**Protein SEC13 homolog (SEC13) in Sus scrofa [A0A480V9A7]**

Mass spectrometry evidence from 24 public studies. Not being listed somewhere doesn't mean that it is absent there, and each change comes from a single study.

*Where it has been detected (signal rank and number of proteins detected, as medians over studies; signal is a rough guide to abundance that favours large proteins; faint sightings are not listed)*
- cecum  rank 370 of 3500 (1 study)
- artery  rank 350 of 2100 (1 study)
- pancreas  rank 650 of 6500 (2 studies, 600 to 690)
- stomach fundus  rank 410 of 2400 (1 study)
- breast  rank 460 of 2200 (1 study)
- pituitary gland  rank 830 of 6400 (1 study)
- distal colon  rank 590 of 3200 (1 study)
- pancreatic ductal organoids  rank 1100 of 8300 (1 study)
- endometrium  rank 890 of 5100 (1 study)
- airway leukocytes  rank 710 of 2400 (1 study)
- lung lower lobe  rank 840 of 3200 (1 study)
- IPEC-J2 cells (Sus scrofa with Salmonella enterica)  rank 680 of 2100 (1 study)
- jejunum  rank 900 of 3500 (1 study)
- articular cartilage  rank 360 of 520 (1 study)
- lung upper lobe  rank 880 of 2900 (1 study)
- liver  rank 1000 of 3700 (2 studies, 790 to 1200)
- proximal colon  rank 970 of 3500 (1 study)
- IPEC-J2 cells  rank 750 of 2000 (1 study)
- lung  rank 1100 of 4200 (2 studies, 750 to 1400)
- ileum  rank 1100 of 3300 (1 study)
- kidney  rank 1300 of 3300 (1 study)
- stomach pylorus  rank 1200 of 3000 (1 study)
- vocal fold  rank 960 of 1600 (1 study)
- jejunum  rank 900 of 1300 (1 study)
- skeletal muscle  rank 1500 of 3000 (1 study)
- lung  rank 1900 of 4600 (1 study)
- peripheral blood mononuclear cells  rank 1500 of 2800 (1 study)
- longissimus dorsi muscle  rank 2000 of 5100 (1 study)
- left atrium  rank 2100 of 5200 (1 study)
- right atrium  rank 2200 of 5200 (1 study)
- right ventricle  rank 2200 of 5000 (1 study)
- left ventricle  rank 2200 of 5000 (1 study)
- anterior pituitary cells  rank 2700 of 6400 (1 study)
- duodenum  rank 2000 of 3500 (1 study)
- cerebral cortex  rank 2300 of 4600 (1 study)
- caudate nucleus  rank 2700 of 5100 (1 study)

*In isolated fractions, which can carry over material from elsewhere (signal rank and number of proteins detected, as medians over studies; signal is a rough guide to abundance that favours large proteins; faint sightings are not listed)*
- artery, decellularized extracellular matrix  rank 270 of 2400 (1 study)